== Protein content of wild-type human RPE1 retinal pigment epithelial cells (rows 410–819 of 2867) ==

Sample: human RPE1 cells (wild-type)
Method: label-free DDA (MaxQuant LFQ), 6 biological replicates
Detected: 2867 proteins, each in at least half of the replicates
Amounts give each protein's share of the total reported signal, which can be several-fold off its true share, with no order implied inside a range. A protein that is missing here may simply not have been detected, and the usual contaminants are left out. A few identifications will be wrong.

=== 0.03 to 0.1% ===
Gene,Protein name
LRPPRC,"Leucine-rich PPR motif-containing protein, mitochondrial"
SNX3,Sorting nexin-3

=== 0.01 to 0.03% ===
Gene name,Protein name
ACADVL,"Very long-chain specific acyl-CoA dehydrogenase, mitochondrial"
ACAT1,"Acetyl-CoA acetyltransferase, mitochondrial"
ACAT2,"Acetyl-CoA acetyltransferase, cytosolic"
ACO1,Cytoplasmic aconitate hydratase
ACO2,"Aconitate hydratase, mitochondrial"
ACOT7,Cytosolic acyl coenzyme A thioester hydrolase
ACTR1A,Alpha-centractin
ACTR3,Actin-related protein 3
ADAR,Double-stranded RNA-specific adenosine deaminase
ADK,Adenosine kinase
ADSL,Adenylosuccinate lyase
ADSS2,Adenylosuccinate synthetase isozyme 2
AHNAK2,Protein AHNAK2
AIMP1,Aminoacyl tRNA synthase complex-interacting multifunctional protein 1
AIP,AH receptor-interacting protein
AK3,"GTP:AMP phosphotransferase AK3, mitochondrial"
AKAP9,A-kinase anchor protein 9
AKR1A1,Aldo-keto reductase family 1 member A1
AKR1C3,Aldo-keto reductase family 1 member C3
AKR7A2,Aflatoxin B1 aldehyde reductase member 2
ALCAM,CD166 antigen
ALDH7A1,Alpha-aminoadipic semialdehyde dehydrogenase
ALDH9A1,4-trimethylaminobutyraldehyde dehydrogenase
ALYREF,THO complex subunit 4
ANXA4,Annexin A4
ANXA7,Annexin A7
AP2A1,AP-2 complex subunit alpha-1
AP2B1,AP-2 complex subunit beta
AP2M1,AP-2 complex subunit mu
ARCN1,Coatomer subunit delta
ARL3,ADP-ribosylation factor-like protein 3
ARPC1B,Actin-related protein 2/3 complex subunit 1B
ARPC3,Actin-related protein 2/3 complex subunit 3
ARPC5,Actin-related protein 2/3 complex subunit 5
ARPC5L,Actin-related protein 2/3 complex subunit 5-like protein
ATAD3A,ATPase family AAA domain-containing protein 3A
ATP2A2,Sarcoplasmic/endoplasmic reticulum calcium ATPase 2
ATP5F1C,"ATP synthase F(1) complex subunit gamma, mitochondrial"
ATP5F1D,"ATP synthase F(1) complex subunit delta, mitochondrial"
ATP5F1E/ATP5F1EP2,"ATP synthase F(1) complex subunit epsilon, mitochondrial"
ATP5ME,"ATP synthase F(0) complex subunit e, mitochondrial"
ATP5MG,"ATP synthase F(0) complex subunit g, mitochondrial"
ATP5PD,"ATP synthase peripheral stalk subunit d, mitochondrial"
ATP6V1A,V-type proton ATPase catalytic subunit A
ATP6V1B2,"V-type proton ATPase subunit B, brain isoform"
ATP6V1E1,V-type proton ATPase subunit E 1
BCLAF1,Bcl-2-associated transcription factor 1
BTF3,Transcription factor BTF3
CACNA2D1,Voltage-dependent calcium channel subunit alpha-2/delta-1
CAD,Multifunctional protein CAD
CALU,Calumenin
CAMK2D,Calcium/calmodulin-dependent protein kinase type II subunit delta
CAND1,Cullin-associated NEDD8-dissociated protein 1
CANX,Calnexin
CAPN1,Calpain-1 catalytic subunit
CAPN2,Calpain-2 catalytic subunit
CAPNS1,Calpain small subunit 1
CAPZA2,F-actin-capping protein subunit alpha-2
CAT,Catalase
CBR3,Carbonyl reductase [NADPH] 3
CBX3,Chromobox protein homolog 3
CCAR2,Cell cycle and apoptosis regulator protein 2
CD59,CD59 glycoprotein
CDC37,Hsp90 co-chaperone Cdc37
CDC42,Cell division control protein 42 homolog
CEP170,Centrosomal protein of 170 kDa
CLTA,Clathrin light chain A
CMPK1,UMP-CMP kinase
CNN3,Calponin-3
COLGALT1,Procollagen galactosyltransferase 1
COMT,Catechol O-methyltransferase
COPB1,Coatomer subunit beta
COPB2,Coatomer subunit beta'
COPE,Coatomer subunit epsilon
CORO1B,Coronin-1B
COX5B,"Cytochrome c oxidase subunit 5B, mitochondrial"
COX6C,Cytochrome c oxidase subunit 6C
CPNE1,Copine-1
CPOX,"Oxygen-dependent coproporphyrinogen-III oxidase, mitochondrial"
CRYBG1,Beta/gamma crystallin domain-containing protein 1
CS,"Citrate synthase, mitochondrial"
CSDE1,Cold shock domain-containing protein E1
CSRP1,Cysteine and glycine-rich protein 1
CTBP1,C-terminal-binding protein 1
CTNNB1,Catenin beta-1
CTNND1,Catenin delta-1
CTSC,Dipeptidyl peptidase 1
CTTN,Src substrate cortactin
CUTA,Protein CutA
CYB5R3,NADH-cytochrome b5 reductase 3
DARS1,"Aspartate--tRNA ligase, cytoplasmic"
DBI,Acyl-CoA-binding protein
DBN1,Drebrin
DBNL,Drebrin-like protein
DDAH1,"N(G),N(G)-dimethylarginine dimethylaminohydrolase 1"
DDOST,Dolichyl-diphosphooligosaccharide--protein glycosyltransferase 48 kDa subunit
DDT/DDTL,D-dopachrome decarboxylase
DDX1,ATP-dependent RNA helicase DDX1
DDX21,Nucleolar RNA helicase 2
DECR1,"2,4-dienoyl-CoA reductase [(3E)-enoyl-CoA-producing], mitochondrial"
DEK,Protein DEK
DHFR2,"Dihydrofolate reductase 2, mitochondrial"
DHX15,ATP-dependent RNA helicase DHX15
DLD,"Dihydrolipoyl dehydrogenase, mitochondrial"
DLST,"Dihydrolipoyllysine-residue succinyltransferase component of 2-oxoglutarate dehydrogenase complex, mitochondrial"
DMD,Dystrophin
DNAJC8,DnaJ homolog subfamily C member 8
DNM2,Dynamin-2
DTYMK,Thymidylate kinase
DUT,"Deoxyuridine 5'-triphosphate nucleotidohydrolase, mitochondrial"
DYNLRB1/DYNLRB2,Dynein light chain roadblock-type 1
ECHS1,"Enoyl-CoA hydratase, mitochondrial"
EFHD2,EF-hand domain-containing protein D2
EFTUD2,116 kDa U5 small nuclear ribonucleoprotein component
EHD1,EH domain-containing protein 1
EHD2,EH domain-containing protein 2
EIF2S1,Eukaryotic translation initiation factor 2 subunit 1
EIF2S2,Eukaryotic translation initiation factor 2 subunit 2
EIF2S3/EIF2S3B,Eukaryotic translation initiation factor 2 subunit 3
EIF3B,Eukaryotic translation initiation factor 3 subunit B
EIF3C/EIF3CL,Eukaryotic translation initiation factor 3 subunit C
EIF3D,Eukaryotic translation initiation factor 3 subunit D
EIF3E,Eukaryotic translation initiation factor 3 subunit E
EIF4A3,Eukaryotic initiation factor 4A-III
EIF4B,Eukaryotic translation initiation factor 4B
EIF5A/EIF5A2/EIF5AL1,Eukaryotic translation initiation factor 5A-1
EIF6,Eukaryotic translation initiation factor 6
ELAVL1,ELAV-like protein 1
EPHA2,Ephrin type-A receptor 2
ESD,S-formylglutathione hydrolase
ETFA,"Electron transfer flavoprotein subunit alpha, mitochondrial"
ETFB,Electron transfer flavoprotein subunit beta
ETHE1,"Persulfide dioxygenase ETHE1, mitochondrial"
FABP5,Fatty acid-binding protein 5
FAH,Fumarylacetoacetase
FAM114A1,Protein NOXP20
FARSB,Phenylalanine--tRNA ligase beta subunit
FBL,rRNA 2'-O-methyltransferase fibrillarin
FEN1,Flap endonuclease 1
FHL2,Four and a half LIM domains protein 2
FKBP10,Peptidyl-prolyl cis-trans isomerase FKBP10
FKBP1A,Peptidyl-prolyl cis-trans isomerase FKBP1A
FKBP3,Peptidyl-prolyl cis-trans isomerase FKBP3
FKBP4,Peptidyl-prolyl cis-trans isomerase FKBP4
FLII,Protein flightless-1 homolog
FLOT1,Flotillin-1
FN1,Fibronectin
FTH1,Ferritin heavy chain
FTL,Ferritin light chain
FUS,RNA-binding protein FUS
FXR1,RNA-binding protein FXR1
G3BP1,Ras GTPase-activating protein-binding protein 1
G3BP2,Ras GTPase-activating protein-binding protein 2
GALNT2,Polypeptide N-acetylgalactosaminyltransferase 2
GCN1,Stalled ribosome sensor GCN1
GLG1,Golgi apparatus protein 1
GMPS,GMP synthase [glutamine-hydrolyzing]
GNAI2,Guanine nucleotide-binding protein G(i) subunit alpha-2
GNB1,Guanine nucleotide-binding protein G(I)/G(S)/G(T) subunit beta-1
GNS,N-acetylglucosamine-6-sulfatase
GPD2,"Glycerol-3-phosphate dehydrogenase, mitochondrial"
GRHPR,Glyoxylate reductase/hydroxypyruvate reductase
GSN,Gelsolin
GSPT1/GSPT2,Eukaryotic peptide chain release factor GTP-binding subunit ERF3A
GSS,Glutathione synthetase
GTF2I,General transcription factor II-I
H2AC7,Histone H2A type 1-D
HADH,"Hydroxyacyl-coenzyme A dehydrogenase, mitochondrial"
HARS1,"Histidine--tRNA ligase, cytoplasmic"
HDGF,Hepatoma-derived growth factor
HMGA1,High mobility group protein HMG-I/HMG-Y
HMGB2,High mobility group protein B2
HNRNPAB,Heterogeneous nuclear ribonucleoprotein A/B
HNRNPF,Heterogeneous nuclear ribonucleoprotein F
HNRNPH3,Heterogeneous nuclear ribonucleoprotein H3
HNRNPL,Heterogeneous nuclear ribonucleoprotein L
HNRNPUL1,Heterogeneous nuclear ribonucleoprotein U-like protein 1
HSD17B10,3-hydroxyacyl-CoA dehydrogenase type-2
HSD17B4,Peroxisomal multifunctional enzyme type 2
HSPA6/HSPA7,Heat shock 70 kDa protein 6
HSPH1,Heat shock protein 105 kDa
HUWE1,E3 ubiquitin-protein ligase HUWE1
IARS1,"Isoleucine--tRNA ligase, cytoplasmic"
IGF2BP3,Insulin-like growth factor 2 mRNA-binding protein 3
IGF2R,Cation-independent mannose-6-phosphate receptor
IKBIP,Inhibitor of nuclear factor kappa-B kinase-interacting protein
ILF2,Interleukin enhancer-binding factor 2
ILK,Scaffold protein ILK
IMMT,MICOS complex subunit MIC60
IPO5,Importin-5
ITGA2,Integrin alpha-2
ITGAV,Integrin alpha-V
IVD,"Isovaleryl-CoA dehydrogenase, mitochondrial"
JPT1,Jupiter microtubule associated homolog 1
KARS1,Lysine--tRNA ligase
KIF5B,Kinesin-1 heavy chain
KTN1,Kinectin
LARS1,"Leucine--tRNA ligase, cytoplasmic"
LASP1,LIM and SH3 domain protein 1
LMAN1,Protein ERGIC-53
LMNB2,Lamin-B2
LONP1,"Lon protease homolog, mitochondrial"
LRP1,Prolow-density lipoprotein receptor-related protein 1
LRPAP1,Alpha-2-macroglobulin receptor-associated protein
LRRC47,Leucine-rich repeat-containing protein 47
LTA4H,Leukotriene A-4 hydrolase
LUC7L2,Putative RNA-binding protein Luc7-like 2
LXN,Latexin
MACF1,"Microtubule-actin cross-linking factor 1, isoforms 1/2/3/4/5"
MACROH2A1,Core histone macro-H2A.1
MANF,Mesencephalic astrocyte-derived neurotrophic factor
MAP1B,Microtubule-associated protein 1B
MAP2K2,Dual specificity mitogen-activated protein kinase kinase 2
MARS1,"Methionine--tRNA ligase, cytoplasmic"
MAT2A,S-adenosylmethionine synthase isoform type-2
MAT2B,Methionine adenosyltransferase 2 subunit beta
MCM2,DNA replication licensing factor MCM2
MCM3,DNA replication licensing factor MCM3
MCM4,DNA replication licensing factor MCM4
MCM5,DNA replication licensing factor MCM5
MCM6,DNA replication licensing factor MCM6
MCM7,DNA replication licensing factor MCM7
MRPL12,Large ribosomal subunit protein bL12m
MT2A/MT1G,Metallothionein-2
MTAP,S-methyl-5'-thioadenosine phosphorylase
MYDGF,Myeloid-derived growth factor
MYH10,Myosin-10
MYLK,"Myosin light chain kinase, smooth muscle"
MYO1C,Unconventional myosin-Ic
NACA,"Nascent polypeptide-associated complex subunit alpha, muscle-specific form"
NARS1,"Asparagine--tRNA ligase, cytoplasmic"
NASP,Nuclear autoantigenic sperm protein
NCEH1,Neutral cholesterol ester hydrolase 1
NDUFA2,NADH dehydrogenase [ubiquinone] 1 alpha subcomplex subunit 2
NDUFS1,"NADH-ubiquinone oxidoreductase 75 kDa subunit, mitochondrial"
NEDD8,Ubiquitin-like protein NEDD8
NIPSNAP1,Protein NipSnap homolog 1
NME1,Nucleoside diphosphate kinase A
NNT,"NAD(P) transhydrogenase, mitochondrial"
NPEPPS,Puromycin-sensitive aminopeptidase
NSF,Vesicle-fusing ATPase
NUCB1,Nucleobindin-1
NUDT21,Cleavage and polyadenylation specificity factor subunit 5
NUDT5,ADP-sugar pyrophosphatase
OLA1,Obg-like ATPase 1
PABPC4,Polyadenylate-binding protein 4
PAFAH1B2,Platelet-activating factor acetylhydrolase IB subunit alpha2
PAFAH1B3,Platelet-activating factor acetylhydrolase IB subunit alpha1
PAK2/PAK3,Serine/threonine-protein kinase PAK 2
PALLD,Palladin
PAPSS2,Bifunctional 3'-phosphoadenosine 5'-phosphosulfate synthase 2
PARP1,Poly [ADP-ribose] polymerase 1
PDAP1,28 kDa heat- and acid-stable phosphoprotein
PDCD5,Programmed cell death protein 5
PDHB,"Pyruvate dehydrogenase E1 component subunit beta, mitochondrial"
PDLIM4,PDZ and LIM domain protein 4
PDXK,Pyridoxal kinase
PFAS,Phosphoribosylformylglycinamidine synthase
PFDN1,Prefoldin subunit 1
PFN2,Profilin-2
PGLS,6-phosphogluconolactonase
PGM1,Phosphoglucomutase-1
PGM3,Phosphoacetylglucosamine mutase
PITRM1,"Presequence protease, mitochondrial"
PLOD1,"Procollagen-lysine,2-oxoglutarate 5-dioxygenase 1"
PPP1CA,Serine/threonine-protein phosphatase PP1-alpha catalytic subunit
PPP1R12A,Protein phosphatase 1 regulatory subunit 12A
PPP1R18,Phostensin
PPP1R7,Protein phosphatase 1 regulatory subunit 7
PRDX3,"Thioredoxin-dependent peroxide reductase, mitochondrial"
PRDX4,Peroxiredoxin-4
PRKAR1A,cAMP-dependent protein kinase type I-alpha regulatory subunit
PRKAR2A,cAMP-dependent protein kinase type II-alpha regulatory subunit
PRPF8,Pre-mRNA-processing-splicing factor 8
PRPS1/PRPS1L1,Ribose-phosphate pyrophosphokinase 1
PSAT1,Phosphoserine aminotransferase
PSIP1,PC4 and SFRS1-interacting protein
PSMA3,Proteasome subunit alpha type-3
PSMA4,Proteasome subunit alpha type-4
PSMB1,Proteasome subunit beta type-1
PSMB3,Proteasome subunit beta type-3
PSMB4,Proteasome subunit beta type-4
PSMB5,Proteasome subunit beta type-5
PSMB6,Proteasome subunit beta type-6
PSMC1,26S proteasome regulatory subunit 4
PSMC3,26S proteasome regulatory subunit 6A
PSMD1,26S proteasome non-ATPase regulatory subunit 1
PSMD2,26S proteasome non-ATPase regulatory subunit 2
PSMD4,26S proteasome non-ATPase regulatory subunit 4
PSMD6,26S proteasome non-ATPase regulatory subunit 6
PSMD7,26S proteasome non-ATPase regulatory subunit 7
PSME1,Proteasome activator complex subunit 1
PSME2,Proteasome activator complex subunit 2
PYCR1,"Pyrroline-5-carboxylate reductase 1, mitochondrial"
QARS1,Glutamine--tRNA ligase
RAB11B/RAB11A,Ras-related protein Rab-11B
RAB5C,Ras-related protein Rab-5C
RAD23B,UV excision repair protein RAD23 homolog B
RALY,RNA-binding protein Raly
RANBP1,Ran-specific GTPase-activating protein
RANGAP1,Ran GTPase-activating protein 1
RAP1B/RAP1BL,Ras-related protein Rap-1b
RARS1,"Arginine--tRNA ligase, cytoplasmic"
RBBP4,Histone-binding protein RBBP4
RBM14,RNA-binding protein 14
RBM3,RNA-binding protein 3
RBMX,"RNA-binding motif protein, X chromosome"
REXO2,"Oligoribonuclease, mitochondrial"
RHOA,Transforming protein RhoA
RO60,RNA-binding protein RO60
RPL27,Large ribosomal subunit protein eL27
RPL36A,Large ribosomal subunit protein eL42
RPL37,Large ribosomal subunit protein eL37
RPL38,Large ribosomal subunit protein eL38
RPLP2,Large ribosomal subunit protein P2
RPN2,Dolichyl-diphosphooligosaccharide--protein glycosyltransferase subunit 2
RPS15,Small ribosomal subunit protein uS19
RPS27,Small ribosomal subunit protein eS27
RSL1D1,Ribosomal L1 domain-containing protein 1
RTCB,RNA-splicing ligase RtcB homolog
RTTN,Rotatin
S100A10,Protein S100-A10
S100A13,Protein S100-A13
SAE1,SUMO-activating enzyme subunit 1
SARNP,SAP domain-containing ribonucleoprotein
SCP2,Sterol carrier protein 2
SCRN1,Secernin-1
SDHA,"Succinate dehydrogenase [ubiquinone] flavoprotein subunit, mitochondrial"
SEC22B,Vesicle-trafficking protein SEC22b
SEC23A,Protein transport protein Sec23A
SERBP1,SERPINE1 mRNA-binding protein 1
SERPINB2,Plasminogen activator inhibitor 2
SERPINB6,Serpin B6
SF1,Splicing factor 1
SF3A1,Splicing factor 3A subunit 1
SF3B2,Splicing factor 3B subunit 2
SFXN1,Sideroflexin-1
SFXN3,Sideroflexin-3
SH3GLB1,Endophilin-B1
SLC3A2,Amino acid transporter heavy chain SLC3A2
SNRNP70,U1 small nuclear ribonucleoprotein 70 kDa
SNRPD1,Small nuclear ribonucleoprotein Sm D1
SNRPD2,Small nuclear ribonucleoprotein Sm D2
SNRPN/SNRPB,Small nuclear ribonucleoprotein-associated protein N
SNU13,NHP2-like protein 1
SNX2,Sorting nexin-2
SNX6,Sorting nexin-6
SRI,Sorcin
SRM,Spermidine synthase
SRP14,Signal recognition particle 14 kDa protein
SRP9,Signal recognition particle 9 kDa protein
SRRM2,Serine/arginine repetitive matrix protein 2
SRRT,Serrate RNA effector molecule homolog
SRSF1,Serine/arginine-rich splicing factor 1
SRSF10,Serine/arginine-rich splicing factor 10
SRSF2,Serine/arginine-rich splicing factor 2
SRSF6,Serine/arginine-rich splicing factor 6
SRSF7,Serine/arginine-rich splicing factor 7
SSB,Lupus La protein
SSRP1,FACT complex subunit SSRP1
ST13/ST13P5,Hsc70-interacting protein
STRAP,Serine-threonine kinase receptor-associated protein
SUB1,Activated RNA polymerase II transcriptional coactivator p15
SUMF2,Inactive C-alpha-formylglycine-generating enzyme 2
SUPT16H,FACT complex subunit SPT16
SYNE2,Nesprin-2
TARDBP,TAR DNA-binding protein 43
TARS1,"Threonine--tRNA ligase 1, cytoplasmic"
TBCB,Tubulin-folding cofactor B
THOP1,Thimet oligopeptidase
THRAP3,Thyroid hormone receptor-associated protein 3
TMED10,Transmembrane emp24 domain-containing protein 10
TMOD3,Tropomodulin-3
TMSB4X,Thymosin beta-4
TNS3,Tensin-3
TPP1,Tripeptidyl-peptidase 1
TPR,Nucleoprotein TPR
TPT1,Translationally-controlled tumor protein
TRAP1,"Heat shock protein 75 kDa, mitochondrial"
TRIOBP,TRIO and F-actin-binding protein
TUBA1A/TUBA3D/TUBA3C/…,Tubulin alpha-1A chain
TWF1,Twinfilin-1
TWF2,Twinfilin-2
TXNL1,Thioredoxin-like protein 1
UACA,Uveal autoantigen with coiled-coil domains and ankyrin repeats
UBA2,SUMO-activating enzyme subunit 2
UBE2D2/UBE2D3,Ubiquitin-conjugating enzyme E2 D2
UBE2L3/UBE2L5,Ubiquitin-conjugating enzyme E2 L3
UBE2M,NEDD8-conjugating enzyme Ubc12
UBQLN1,Ubiquilin-1
UGGT1,UDP-glucose:glycoprotein glucosyltransferase 1
UGP2,UTP--glucose-1-phosphate uridylyltransferase
UPF1,Regulator of nonsense transcripts 1
UQCRC1,"Cytochrome b-c1 complex subunit 1, mitochondrial"
UQCRC2,"Cytochrome b-c1 complex subunit 2, mitochondrial"
USO1,General vesicular transport factor p115
USP14,Ubiquitin carboxyl-terminal hydrolase 14
USP5,Ubiquitin carboxyl-terminal hydrolase 5
VASP,Vasodilator-stimulated phosphoprotein
VAT1,Synaptic vesicle membrane protein VAT-1 homolog
YARS1,"Tyrosine--tRNA ligase, cytoplasmic"
YBX1,Y-box-binding protein 1
YWHAH,14-3-3 protein eta
ZYX,Zyxin

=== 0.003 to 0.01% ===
Gene,Protein name
HGS,Hepatocyte growth factor-regulated tyrosine kinase substrate
LIMA1,LIM domain and actin-binding protein 1
OTUB1,Ubiquitin thioesterase OTUB1
PFDN6,Prefoldin subunit 6